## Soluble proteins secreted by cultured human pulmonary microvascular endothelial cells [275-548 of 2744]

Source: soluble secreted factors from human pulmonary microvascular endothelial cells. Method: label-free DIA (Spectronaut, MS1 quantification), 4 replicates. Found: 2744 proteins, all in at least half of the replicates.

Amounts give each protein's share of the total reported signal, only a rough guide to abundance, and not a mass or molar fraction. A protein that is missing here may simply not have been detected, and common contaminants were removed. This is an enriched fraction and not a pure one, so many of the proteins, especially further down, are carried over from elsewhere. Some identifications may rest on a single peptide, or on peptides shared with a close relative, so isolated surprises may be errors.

PSMA2 (Proteasome subunit alpha type-2) [P25787]: 620 ppm, annotated in: cytoplasm and nucleus; EEF1G (Elongation factor 1-gamma) [P26641]: 610 ppm; GBE1 (1,4-alpha-glucan-branching enzyme) [Q04446]: 610 ppm; RPS27A (Ubiquitin-ribosomal protein eS31 fusion protein) [P62979]: 600 ppm, annotated in: cytoplasm and nucleus; LDLR (Low-density lipoprotein receptor) [P01130]: 600 ppm, annotated in: cell membrane and membrane; DNAJB11 (DnaJ homolog subfamily B member 11) [Q9UBS4]: 600 ppm, annotated in: endoplasmic reticulum; TXN (Thioredoxin) [P10599]: 590 ppm, annotated in: nucleus and cytoplasm; COL6A1 (Collagen alpha-1(VI) chain) [P12109]: 590 ppm, annotated in: secreted and extracellular space; RPL22 (Large ribosomal subunit protein eL22) [P35268]: 590 ppm, annotated in: cytoplasm; SRGN (Serglycin) [P10124]: 590 ppm, annotated in: cytoplasmic granule and cytolytic granule; COCH (Cochlin) [O43405]: 580 ppm, annotated in: secreted and extracellular space; ENO3 (Beta-enolase) [P13929]: 580 ppm, annotated in: cytoplasm; CLSTN3 (Calsyntenin-3) [Q9BQT9]: 580 ppm, annotated in: postsynaptic cell membrane and endoplasmic reticulum; CLIC1 (Chloride intracellular channel protein 1) [O00299]: 580 ppm, annotated in: nucleus and cytoplasm; H1-5 (Histone H1.5) [P16401]: 580 ppm, found in 3 of 4, annotated in: nucleus and chromosome.
GLA (Alpha-galactosidase A) [P06280]: 580 ppm, annotated in: lysosome; SEMA3F (Semaphorin-3F) [Q13275]: 570 ppm, annotated in: secreted; PSMB9 (Proteasome subunit beta type-9) [P28065]: 570 ppm, annotated in: cytoplasm and nucleus; NUDC (Nuclear migration protein nudC) [Q9Y266]: 570 ppm, annotated in: cytoplasm and cytoskeleton; XRCC6 (X-ray repair cross-complementing protein 6) [P12956]: 570 ppm, annotated in: nucleus and chromosome; PRKDC (DNA-dependent protein kinase catalytic subunit) [P78527]: 570 ppm, annotated in: nucleus and nucleolus; RPS3 (Small ribosomal subunit protein uS3) [P23396]: 560 ppm, annotated in: cytoplasm and nucleus; RPL10A (Large ribosomal subunit protein uL1) [P62906]: 560 ppm, annotated in: cytoplasm; RPSA (Small ribosomal subunit protein uS2) [P08865]: 560 ppm, annotated in: cell membrane and cytoplasm; GSS (Glutathione synthetase) [P48637]: 550 ppm; GBA1 (Lysosomal acid glucosylceramidase) [P04062]: 550 ppm, annotated in: lysosome; NAT2 (Arylamine N-acetyltransferase 2) [P11245]: 550 ppm, annotated in: cytoplasm; SUB1 (Activated RNA polymerase II transcriptional coactivator p15) [P53999]: 550 ppm, annotated in: nucleus; PSMB1 (Proteasome subunit beta type-1) [P20618]: 540 ppm, annotated in: cytoplasm and nucleus; PRDX1 (Peroxiredoxin-1) [Q06830]: 540 ppm, annotated in: cytoplasm and melanosome.
DPYSL5 (Dihydropyrimidinase-related protein 5) [Q9BPU6]: 540 ppm, annotated in: cytoplasm; AXL (Tyrosine-protein kinase receptor UFO) [P30530]: 540 ppm, annotated in: cell membrane; PSAT1 (Phosphoserine aminotransferase) [Q9Y617]: 540 ppm; COL1A1 (Collagen alpha-1(I) chain) [P02452]: 540 ppm, annotated in: secreted and extracellular space; GPI (Glucose-6-phosphate isomerase) [P06744]: 540 ppm, annotated in: cytoplasm and secreted; TCP1 (T-complex protein 1 subunit alpha) [P17987]: 540 ppm, annotated in: cytoplasm and cytosol; USP14 (Ubiquitin carboxyl-terminal hydrolase 14) [P54578]: 530 ppm, annotated in: cytoplasm and cell membrane; PSMA3 (Proteasome subunit alpha type-3) [P25788]: 530 ppm, annotated in: cytoplasm and nucleus; CCDC80 (Coiled-coil domain-containing protein 80) [Q76M96]: 530 ppm, annotated in: secreted and extracellular space; WDR1 (WD repeat-containing protein 1) [O75083]: 530 ppm, annotated in: cytoplasm and cytoskeleton; FMOD (Fibromodulin) [Q06828]: 520 ppm, annotated in: secreted and extracellular space; ECM1 (Extracellular matrix protein 1) [Q16610]: 520 ppm, annotated in: secreted and extracellular space; ITM2B (Integral membrane protein 2B) [Q9Y287]: 520 ppm, found in 2 of 4, annotated in: Golgi and cell membrane; EIF4A1 (Eukaryotic initiation factor 4A-I) [P60842]: 520 ppm, annotated in: cytoplasm and perinuclear region; PRSS23 (Serine protease 23) [O95084]: 520 ppm, annotated in: secreted.
SSB (Lupus La protein) [P05455]: 510 ppm, annotated in: nucleus; TFG (Protein TFG) [Q92734]: 510 ppm, annotated in: endoplasmic reticulum; CCT7 (T-complex protein 1 subunit eta) [Q99832]: 510 ppm, annotated in: cytoplasm; PARK7 (Parkinson disease protein 7) [Q99497]: 510 ppm, annotated in: cell membrane and cytoplasm; VAT1 (Synaptic vesicle membrane protein VAT-1 homolog) [Q99536]: 500 ppm, annotated in: cytoplasm and mitochondrion; PSMB8 (Proteasome subunit beta type-8) [P28062]: 500 ppm, annotated in: cytoplasm and nucleus; NASP (Nuclear autoantigenic sperm protein) [P49321]: 500 ppm, annotated in: cytoplasm and nucleus; TALDO1 (Transaldolase) [P37837]: 500 ppm, annotated in: nucleus and cytoplasm; ATP6V1A (V-type proton ATPase catalytic subunit A) [P38606]: 500 ppm, annotated in: cytoplasm and cytosol; CTSV (Cathepsin L2) [O60911]: 500 ppm, annotated in: lysosome; ACTR1A (Alpha-centractin) [P61163]: 500 ppm, annotated in: cytoplasm and cytoskeleton; PSMB7 (Proteasome subunit beta type-7) [Q99436]: 500 ppm, annotated in: cytoplasm and nucleus; PLS3 (Plastin-3) [P13797]: 500 ppm, annotated in: cytoplasm; RACK1 (Small ribosomal subunit protein RACK1) [P63244]: 500 ppm, annotated in: cell membrane and cytoplasm; TXNRD1 (Thioredoxin reductase 1, cytoplasmic) [Q16881]: 490 ppm, annotated in: cytoplasm and nucleus.
OAF (Out at first protein homolog) [Q86UD1]: 490 ppm; HSPH1 (Heat shock protein 105 kDa) [Q92598]: 490 ppm, annotated in: cytoplasm; PYGB (Glycogen phosphorylase, brain form) [P11216]: 490 ppm; UBE2V1 (Ubiquitin-conjugating enzyme E2 variant 1) [Q13404]: 490 ppm, annotated in: nucleus; CAPZA2 (F-actin-capping protein subunit alpha-2) [P47755]: 490 ppm; LAMP2 (Lysosome-associated membrane glycoprotein 2) [P13473]: 490 ppm, annotated in: lysosome and endosome membrane; THBS4 (Thrombospondin-4) [P35443]: 480 ppm, annotated in: endoplasmic reticulum and sarcoplasmic reticulum; PSMB5 (Proteasome subunit beta type-5) [P28074]: 480 ppm, annotated in: cytoplasm and nucleus; COL12A1 (Collagen alpha-1(XII) chain) [Q99715]: 480 ppm, annotated in: secreted and extracellular space; API5 (Apoptosis inhibitor 5) [Q9BZZ5]: 480 ppm, annotated in: nucleus and cytoplasm; FDPS (Farnesyl pyrophosphate synthase) [P14324]: 470 ppm, annotated in: cytoplasm; PRCP (Lysosomal Pro-X carboxypeptidase) [P42785]: 470 ppm, annotated in: lysosome; HMGB2 (High mobility group protein B2) [P26583]: 470 ppm, annotated in: nucleus and chromosome; ADAMTSL1 (ADAMTS-like protein 1) [Q8N6G6]: 470 ppm, annotated in: secreted and extracellular space; PAICS (Bifunctional phosphoribosylaminoimidazole carboxylase/phosphoribosylaminoimidazole succinocarboxamide synthetase) [P22234]: 470 ppm.
HMGB1 (High mobility group protein B1) [P09429]: 470 ppm, annotated in: nucleus and chromosome; RPS20 (Small ribosomal subunit protein uS10) [P60866]: 460 ppm, annotated in: cytoplasm; CCT5 (T-complex protein 1 subunit epsilon) [P48643]: 460 ppm, annotated in: cytoplasm and cytoskeleton; CFI (Complement factor I) [P05156]: 460 ppm, annotated in: secreted and extracellular space; MYL6 (Myosin light polypeptide 6) [P60660]: 460 ppm; FBLN2 (Fibulin-2) [P98095]: 460 ppm, annotated in: secreted and extracellular space; HSPD1 (60 kDa heat shock protein, mitochondrial) [P10809]: 460 ppm, annotated in: mitochondrion; CSNK2A1 (Casein kinase II subunit alpha) [P68400]: 450 ppm, annotated in: nucleus; RAB3A (Ras-related protein Rab-3A) [P20336]: 450 ppm, annotated in: cytoplasm and cytosol; LUM (Lumican) [P51884]: 450 ppm, annotated in: secreted and extracellular space; EEF1D (Elongation factor 1-delta) [P29692]: 450 ppm, annotated in: nucleus; CD9 (CD9 antigen) [P21926]: 450 ppm, annotated in: cell membrane and membrane; TRAP1 (Heat shock protein 75 kDa, mitochondrial) [Q12931]: 450 ppm, annotated in: mitochondrion; MBTPS1 (Membrane-bound transcription factor site-1 protease) [Q14703]: 440 ppm, annotated in: endoplasmic reticulum and Golgi; ST13 (Hsc70-interacting protein) [P50502]: 440 ppm, annotated in: cytoplasm.
RAB5A (Ras-related protein Rab-5A) [P20339]: 440 ppm, annotated in: cell membrane and early endosome membrane; MYL12B/MYL12A (Myosin regulatory light chain 12B) [O14950]: 440 ppm; NECTIN2 (Nectin-2) [Q92692]: 440 ppm, annotated in: cell membrane; UBE2N (Ubiquitin-conjugating enzyme E2 N) [P61088]: 440 ppm, annotated in: nucleus and cytoplasm; COL3A1 (Collagen alpha-1(III) chain) [P02461]: 440 ppm, annotated in: secreted and extracellular space; ME1 (NADP-dependent malic enzyme) [P48163]: 440 ppm, annotated in: cytoplasm; GLG1 (Golgi apparatus protein 1) [Q92896]: 440 ppm, annotated in: Golgi and cytoplasm; TGFB2 (Transforming growth factor beta-2 proprotein) [P61812]: 440 ppm, annotated in: secreted and extracellular space; PABPC1 (Polyadenylate-binding protein 1) [P11940]: 430 ppm, annotated in: cytoplasm and stress granule; NAP1L4 (Nucleosome assembly protein 1-like 4) [Q99733]: 430 ppm, annotated in: nucleus and cytoplasm; DEK (Protein DEK) [P35659]: 430 ppm, annotated in: nucleus; SCRN1 (Secernin-1) [Q12765]: 430 ppm, found in 3 of 4, annotated in: cytoplasm; TUBB2A (Tubulin beta-2A chain) [Q13885]: 430 ppm, annotated in: cytoplasm and cytoskeleton; CCT6A (T-complex protein 1 subunit zeta) [P40227]: 430 ppm, annotated in: cytoplasm; HLA-B (HLA class I histocompatibility antigen, B alpha chain) [P01889]: 420 ppm, annotated in: cell membrane and endoplasmic reticulum.
RAB1B (Ras-related protein Rab-1B) [Q9H0U4]: 420 ppm, annotated in: cytoplasm and membrane; FEN1 (Flap endonuclease 1) [P39748]: 420 ppm, annotated in: nucleus and nucleolus; DDX6 (Probable ATP-dependent RNA helicase DDX6) [P26196]: 420 ppm, annotated in: cytoplasm and p-body; STIP1 (Stress-induced-phosphoprotein 1) [P31948]: 420 ppm, annotated in: cytoplasm and nucleus; APEH (Acylamino-acid-releasing enzyme) [P13798]: 410 ppm, annotated in: cytoplasm; CAPN1 (Calpain-1 catalytic subunit) [P07384]: 410 ppm, annotated in: cytoplasm and cell membrane; TSN (Translin) [Q15631]: 410 ppm, annotated in: cytoplasm and nucleus; GSR (Glutathione reductase, mitochondrial) [P00390]: 400 ppm, annotated in: mitochondrion and cytoplasm; TOP1 (DNA topoisomerase 1) [P11387]: 400 ppm, annotated in: nucleus and nucleolus; RAC2 (Ras-related C3 botulinum toxin substrate 2) [P15153]: 400 ppm, annotated in: cytoplasm; ACO1 (Cytoplasmic aconitate hydratase) [P21399]: 400 ppm, annotated in: cytoplasm and cytosol; CTSZ (Cathepsin Z) [Q9UBR2]: 400 ppm, annotated in: lysosome; CALM1/CALM2/CALM3 (Calmodulin-1) [P0DP23]: 390 ppm, annotated in: cytoplasm and cytoskeleton; APOE (Apolipoprotein E) [P02649]: 390 ppm, annotated in: secreted and extracellular space; RTN3 (Reticulon-3) [O95197]: 390 ppm, annotated in: endoplasmic reticulum and Golgi.
SARS1 (Serine--tRNA ligase, cytoplasmic) [P49591]: 390 ppm, annotated in: cytoplasm and nucleus; SNRPD2 (Small nuclear ribonucleoprotein Sm D2) [P62316]: 390 ppm, annotated in: cytoplasm and cytosol; YWHAG (14-3-3 protein gamma) [P61981]: 390 ppm, annotated in: cytoplasm and cytosol; KARS1 (Lysine--tRNA ligase) [Q15046]: 390 ppm, annotated in: cytoplasm and cytosol; PDGFC (Platelet-derived growth factor C) [Q9NRA1]: 380 ppm, annotated in: cytoplasm and cytosol; SEPTIN11 (Septin-11) [Q9NVA2]: 380 ppm, annotated in: cytoplasm and cytoskeleton; FUT8 (Alpha-(1,6)-fucosyltransferase) [Q9BYC5]: 380 ppm, annotated in: Golgi; PDIA4 (Protein disulfide-isomerase A4) [P13667]: 380 ppm, annotated in: endoplasmic reticulum and melanosome; OLA1 (Obg-like ATPase 1) [Q9NTK5]: 380 ppm, annotated in: cytoplasm and nucleus; LAP3 (Cytosol aminopeptidase) [P28838]: 380 ppm, annotated in: cytoplasm; CTHRC1 (Collagen triple helix repeat-containing protein 1) [Q96CG8]: 380 ppm, annotated in: secreted and extracellular space; PFN1 (Profilin-1) [P07737]: 370 ppm, annotated in: cytoplasm and cytoskeleton; SEPTIN7 (Septin-7) [Q16181]: 370 ppm, annotated in: cytoplasm and chromosome; CACNG6 (Voltage-dependent calcium channel gamma-6 subunit) [Q9BXT2]: 370 ppm, annotated in: cell membrane; DDAH1 (N(G),N(G)-dimethylarginine dimethylaminohydrolase 1) [O94760]: 370 ppm.
COPS3 (COP9 signalosome complex subunit 3) [Q9UNS2]: 370 ppm, annotated in: cytoplasm and nucleus; COPS5 (COP9 signalosome complex subunit 5) [Q92905]: 370 ppm, annotated in: cytoplasm and cytosol; LTA4H (Leukotriene A-4 hydrolase) [P09960]: 370 ppm, annotated in: cytoplasm; PDCD6IP (Programmed cell death 6-interacting protein) [Q8WUM4]: 370 ppm, annotated in: cytoplasm and cytosol; ARPC3 (Actin-related protein 2/3 complex subunit 3) [O15145]: 370 ppm, annotated in: cytoplasm and cytoskeleton; XRCC5 (X-ray repair cross-complementing protein 5) [P13010]: 370 ppm, annotated in: nucleus and nucleolus; DLD (Dihydrolipoyl dehydrogenase, mitochondrial) [P09622]: 370 ppm, annotated in: mitochondrion and nucleus; MAN1A1 (Mannosyl-oligosaccharide 1,2-alpha-mannosidase IA) [P33908]: 370 ppm, annotated in: Golgi; PPP1R7 (Protein phosphatase 1 regulatory subunit 7) [Q15435]: 370 ppm, annotated in: nucleus; CCT4 (T-complex protein 1 subunit delta) [P50991]: 370 ppm, annotated in: cytoplasm and melanosome; DDX42 (ATP-dependent RNA helicase DDX42) [Q86XP3]: 360 ppm, annotated in: cytoplasm and nucleus; FH (Fumarate hydratase, mitochondrial) [P07954]: 360 ppm, annotated in: mitochondrion and cytoplasm; COL1A2 (Collagen alpha-2(I) chain) [P08123]: 360 ppm, annotated in: secreted and extracellular space; EIF4A2 (Eukaryotic initiation factor 4A-II) [Q14240]: 360 ppm; NUCB1 (Nucleobindin-1) [Q02818]: 360 ppm, annotated in: Golgi and cytoplasm.
GDF15 (Growth/differentiation factor 15) [Q99988]: 360 ppm, annotated in: secreted; ACAT2 (Acetyl-CoA acetyltransferase, cytosolic) [Q9BWD1]: 360 ppm, annotated in: cytoplasm and cytosol; NEFM (Neurofilament medium polypeptide) [P07197]: 360 ppm, annotated in: cytoplasm and cytoskeleton; ISYNA1 (Inositol-3-phosphate synthase 1) [Q9NPH2]: 350 ppm, annotated in: cytoplasm; EIF3L (Eukaryotic translation initiation factor 3 subunit L) [Q9Y262]: 350 ppm, annotated in: cytoplasm; PYGL (Glycogen phosphorylase, liver form) [P06737]: 350 ppm, annotated in: cytoplasm and cytosol; ARHGDIA (Rho GDP-dissociation inhibitor 1) [P52565]: 350 ppm, annotated in: cytoplasm; CAPN2 (Calpain-2 catalytic subunit) [P17655]: 350 ppm, annotated in: cytoplasm and cell membrane; OTUB1 (Ubiquitin thioesterase OTUB1) [Q96FW1]: 350 ppm, annotated in: cytoplasm; MAN1B1 (Endoplasmic reticulum mannosyl-oligosaccharide 1,2-alpha-mannosidase) [Q9UKM7]: 350 ppm, annotated in: endoplasmic reticulum; GARS1 (Glycine--tRNA ligase) [P41250]: 340 ppm, annotated in: cytoplasm and cell projection; AKR1B1 (Aldo-keto reductase family 1 member B1) [P15121]: 340 ppm, annotated in: cytoplasm; FSCN1 (Fascin) [Q16658]: 340 ppm, annotated in: cytoplasm and cytosol; ATP5F1B (ATP synthase F(1) complex subunit beta, mitochondrial) [P06576]: 340 ppm, annotated in: mitochondrion; EIF6 (Eukaryotic translation initiation factor 6) [P56537]: 340 ppm, annotated in: cytoplasm and nucleus.
PSMD2 (26S proteasome non-ATPase regulatory subunit 2) [Q13200]: 340 ppm; COTL1 (Coactosin-like protein) [Q14019]: 340 ppm, annotated in: cytoplasm and cytoskeleton; DHX9 (ATP-dependent RNA helicase A) [Q08211]: 330 ppm, annotated in: nucleus and nucleoplasm; PSAP (Prosaposin) [P07602]: 330 ppm, annotated in: lysosome and secreted; MGAT2 (Alpha-1,6-mannosyl-glycoprotein 2-beta-N-acetylglucosaminyltransferase) [Q10469]: 330 ppm, annotated in: Golgi; TXNL1 (Thioredoxin-like protein 1) [O43396]: 330 ppm, annotated in: cytoplasm and nucleus; ISOC1 (Isochorismatase domain-containing protein 1) [Q96CN7]: 330 ppm; VEGFC (Vascular endothelial growth factor C) [P49767]: 330 ppm, annotated in: secreted; PLEC (Plectin) [Q15149]: 330 ppm, annotated in: cytoplasm and cytoskeleton; SGSM2 (Small G protein signaling modulator 2) [O43147]: 330 ppm, annotated in: cytoplasm and melanosome; SNRPA (U1 small nuclear ribonucleoprotein A) [P09012]: 320 ppm, annotated in: nucleus; NPTX1 (Neuronal pentraxin-1) [Q15818]: 320 ppm, annotated in: secreted and cytoplasmic vesicle; ANXA3 (Annexin A3) [P12429]: 320 ppm; DNPEP (Aspartyl aminopeptidase) [Q9ULA0]: 320 ppm, annotated in: cytoplasm; MAGOH (Protein mago nashi homolog) [P61326]: 320 ppm, annotated in: nucleus and cytoplasm.
SDF4 (45 kDa calcium-binding protein) [Q9BRK5]: 320 ppm, annotated in: Golgi and cytoplasm; GOLM1 (Golgi membrane protein 1) [Q8NBJ4]: 320 ppm, annotated in: Golgi; EIF2S1 (Eukaryotic translation initiation factor 2 subunit 1) [P05198]: 320 ppm, annotated in: cytoplasm and stress granule; CHRDL1 (Chordin-like protein 1) [Q9BU40]: 320 ppm, annotated in: secreted; AP2A1 (AP-2 complex subunit alpha-1) [O95782]: 320 ppm, annotated in: cell membrane and membrane; MAPRE1 (Microtubule-associated protein RP/EB family member 1) [Q15691]: 320 ppm, annotated in: cytoplasm and cytoskeleton; SERPINF1 (Pigment epithelium-derived factor) [P36955]: 320 ppm, annotated in: secreted and melanosome; PGM2L1 (Glucose 1,6-bisphosphate synthase) [Q6PCE3]: 310 ppm, annotated in: cytoplasm and cytosol; H1-10 (Histone H1.10) [Q92522]: 310 ppm, found in 3 of 4, annotated in: nucleus and chromosome; RO60 (RNA-binding protein RO60) [P10155]: 310 ppm, annotated in: cytoplasm; AP2M1 (AP-2 complex subunit mu) [Q96CW1]: 310 ppm, annotated in: cell membrane and membrane; PLXNB2 (Plexin-B2) [O15031]: 310 ppm, annotated in: cell membrane; SNRPD1 (Small nuclear ribonucleoprotein Sm D1) [P62314]: 310 ppm, annotated in: cytoplasm and cytosol; TPP1 (Tripeptidyl-peptidase 1) [O14773]: 310 ppm, annotated in: lysosome and melanosome; MAT2B (Methionine adenosyltransferase 2 subunit beta) [Q9NZL9]: 310 ppm.
NFASC (Neurofascin) [O94856]: 310 ppm, annotated in: cell membrane and cell junction; ARPC1A (Actin-related protein 2/3 complex subunit 1A) [Q92747]: 310 ppm, annotated in: cytoplasm and cytoskeleton; FKBP4 (Peptidyl-prolyl cis-trans isomerase FKBP4) [Q02790]: 310 ppm, annotated in: cytoplasm and cytosol; SCG2 (Secretogranin-2) [P13521]: 300 ppm, annotated in: secreted; NUTF2 (Nuclear transport factor 2) [P61970]: 300 ppm, annotated in: cytoplasm and cytosol; PGM1 (Phosphoglucomutase-1) [P36871]: 300 ppm, annotated in: cytoplasm; MYDGF (Myeloid-derived growth factor) [Q969H8]: 300 ppm, found in 2 of 4, annotated in: secreted and endoplasmic reticulum; CBR1 (Carbonyl reductase [NADPH] 1) [P16152]: 300 ppm, annotated in: cytoplasm; PAFAH1B1 (Platelet-activating factor acetylhydrolase IB subunit beta) [P43034]: 300 ppm, annotated in: cytoplasm and cytoskeleton; SERPINB6 (Serpin B6) [P35237]: 300 ppm, annotated in: cytoplasm; COPS6 (COP9 signalosome complex subunit 6) [Q7L5N1]: 300 ppm, annotated in: nucleus and cytoplasm; CLEC11A (C-type lectin domain family 11 member A) [Q9Y240]: 300 ppm, annotated in: cytoplasm and secreted; L1CAM (Neural cell adhesion molecule L1) [P32004]: 300 ppm, annotated in: cell membrane and cell projection; MAN2B1 (Lysosomal alpha-mannosidase) [O00754]: 300 ppm, annotated in: lysosome; PACSIN2 (Protein kinase C and casein kinase substrate in neurons protein 2) [Q9UNF0]: 300 ppm, annotated in: cytoplasm and cytoskeleton.
KCTD12 (BTB/POZ domain-containing protein KCTD12) [Q96CX2]: 300 ppm, annotated in: presynaptic cell membrane and postsynaptic cell membrane; CTSF (Cathepsin F) [Q9UBX1]: 290 ppm, annotated in: lysosome; PRKCSH (Glucosidase 2 subunit beta) [P14314]: 290 ppm, annotated in: endoplasmic reticulum; TNR (Tenascin-R) [Q92752]: 290 ppm, found in 3 of 4, annotated in: secreted and extracellular space; HYOU1 (Hypoxia up-regulated protein 1) [Q9Y4L1]: 290 ppm, annotated in: endoplasmic reticulum; EXTL2 (Exostosin-like 2) [Q9UBQ6]: 290 ppm, annotated in: endoplasmic reticulum and secreted; SRSF1 (Serine/arginine-rich splicing factor 1) [Q07955]: 290 ppm, annotated in: cytoplasm and nucleus; BLMH (Bleomycin hydrolase) [Q13867]: 290 ppm, annotated in: cytoplasm and cytoplasmic granule; MAPK1 (Mitogen-activated protein kinase 1) [P28482]: 290 ppm, annotated in: cytoplasm and cytoskeleton; EIF3B (Eukaryotic translation initiation factor 3 subunit B) [P55884]: 290 ppm, annotated in: cytoplasm and stress granule; XYLT2 (Xylosyltransferase 2) [Q9H1B5]: 290 ppm, annotated in: Golgi and secreted; RPL27 (Large ribosomal subunit protein eL27) [P61353]: 290 ppm, annotated in: cytoplasm and cytosol; CRYZ (Quinone oxidoreductase) [Q08257]: 290 ppm, annotated in: cytoplasm; CACNA2D1 (Voltage-dependent calcium channel subunit alpha-2/delta-1) [P54289]: 290 ppm, annotated in: membrane and cell membrane; PRDX4 (Peroxiredoxin-4) [Q13162]: 280 ppm, annotated in: cytoplasm and endoplasmic reticulum.
CNP (2',3'-cyclic-nucleotide 3'-phosphodiesterase) [P09543]: 280 ppm, annotated in: membrane and melanosome; MMP1 (Interstitial collagenase) [P03956]: 280 ppm, annotated in: secreted and extracellular space; GALNT7 (N-acetylgalactosaminyltransferase 7) [Q86SF2]: 280 ppm, annotated in: Golgi; MANBA (Beta-mannosidase) [O00462]: 280 ppm, annotated in: lysosome; MDK (Midkine) [P21741]: 280 ppm, annotated in: secreted; NOP56 (Nucleolar protein 56) [O00567]: 280 ppm, annotated in: nucleus and nucleolus; MDH2 (Malate dehydrogenase, mitochondrial) [P40926]: 280 ppm, annotated in: mitochondrion; IL1RAP (Interleukin-1 receptor accessory protein) [Q9NPH3]: 280 ppm, annotated in: cell membrane and secreted; NCAN (Neurocan core protein) [O14594]: 280 ppm, annotated in: secreted; NEU1 (Sialidase-1) [Q99519]: 280 ppm, annotated in: lysosome and cell membrane; MINPP1 (Multiple inositol polyphosphate phosphatase 1) [Q9UNW1]: 280 ppm, annotated in: endoplasmic reticulum and secreted; ACTR2 (Actin-related protein 2) [P61160]: 270 ppm, annotated in: cytoplasm and cytoskeleton; APMAP (Adipocyte plasma membrane-associated protein) [Q9HDC9]: 270 ppm, annotated in: membrane; HSPA9 (Stress-70 protein, mitochondrial) [P38646]: 270 ppm, annotated in: mitochondrion and nucleus; ARF3/ARF1 (ADP-ribosylation factor 3) [P61204]: 270 ppm, annotated in: Golgi and cytoplasm.
MAN2A1 (Alpha-mannosidase 2) [Q16706]: 270 ppm, annotated in: Golgi; GPC1 (Glypican-1) [P35052]: 270 ppm, annotated in: cell membrane and endosome; COPS4 (COP9 signalosome complex subunit 4) [Q9BT78]: 270 ppm, annotated in: cytoplasm and nucleus; PRKACA (cAMP-dependent protein kinase catalytic subunit alpha) [P17612]: 270 ppm, annotated in: cytoplasm and cell membrane; NME2P1 (Putative nucleoside diphosphate kinase) [O60361]: 270 ppm; RPS16 (Small ribosomal subunit protein uS9) [P62249]: 270 ppm, annotated in: cytoplasm and nucleus; LMNB1 (Lamin-B1) [P20700]: 270 ppm, annotated in: nucleus; PPP2CA (Serine/threonine-protein phosphatase 2A catalytic subunit alpha isoform) [P67775]: 270 ppm, annotated in: cytoplasm and nucleus; AARS1 (Alanine--tRNA ligase, cytoplasmic) [P49588]: 270 ppm, annotated in: cytoplasm and nucleus; PROCR (Endothelial protein C receptor) [Q9UNN8]: 270 ppm, annotated in: membrane; IGFBP2 (Insulin-like growth factor-binding protein 2) [P18065]: 270 ppm, annotated in: secreted; PTPRF (Receptor-type tyrosine-protein phosphatase F) [P10586]: 270 ppm, annotated in: membrane; DPP3 (Dipeptidyl peptidase 3) [Q9NY33]: 270 ppm, annotated in: cytoplasm and cytosol; PRMT5 (Protein arginine N-methyltransferase 5) [O14744]: 260 ppm, annotated in: cytoplasm and nucleus; PLAT (Tissue-type plasminogen activator) [P00750]: 260 ppm, annotated in: secreted and extracellular space.
ARF5 (ADP-ribosylation factor 5) [P84085]: 260 ppm, annotated in: Golgi and cytoplasm; SF3B3 (Splicing factor 3B subunit 3) [Q15393]: 260 ppm, annotated in: nucleus; GNB2 (Guanine nucleotide-binding protein G(I)/G(S)/G(T) subunit beta-2) [P62879]: 260 ppm, annotated in: cytoplasm and perinuclear region; TUBB3 (Tubulin beta-3 chain) [Q13509]: 260 ppm, annotated in: cytoplasm and cytoskeleton; FTH1 (Ferritin heavy chain) [P02794]: 260 ppm, annotated in: cytoplasm and lysosome; CAPNS1 (Calpain small subunit 1) [P04632]: 260 ppm, annotated in: cytoplasm and cell membrane; SEMA4B (Semaphorin-4B) [Q9NPR2]: 260 ppm, annotated in: membrane; LAMA3 (Laminin subunit alpha-3) [Q16787]: 260 ppm, annotated in: secreted and extracellular space; GAA (Lysosomal alpha-glucosidase) [P10253]: 260 ppm, annotated in: lysosome; PSME2 (Proteasome activator complex subunit 2) [Q9UL46]: 260 ppm; PCBD1 (Pterin-4-alpha-carbinolamine dehydratase) [P61457]: 260 ppm, annotated in: cytoplasm and nucleus; RAB6A (Ras-related protein Rab-6A) [P20340]: 260 ppm, annotated in: Golgi and cytoplasmic vesicle; SF3A1 (Splicing factor 3A subunit 1) [Q15459]: 250 ppm, annotated in: nucleus; SOD1 (Superoxide dismutase [Cu-Zn]) [P00441]: 250 ppm, annotated in: cytoplasm and nucleus; PAK1 (Serine/threonine-protein kinase PAK 1) [Q13153]: 250 ppm, found in 3 of 4, annotated in: cytoplasm and cell junction.
SEPTIN2 (Septin-2) [Q15019]: 250 ppm, annotated in: cytoplasm and cytoskeleton; MGAT1 (Alpha-1,3-mannosyl-glycoprotein 2-beta-N-acetylglucosaminyltransferase) [P26572]: 250 ppm, annotated in: Golgi and cytoplasm; CLIC4 (Chloride intracellular channel protein 4) [Q9Y696]: 250 ppm, annotated in: cytoplasm and cytoskeleton; CPT2 (Carnitine O-palmitoyltransferase 2, mitochondrial) [P23786]: 250 ppm, found in 3 of 4, annotated in: mitochondrion.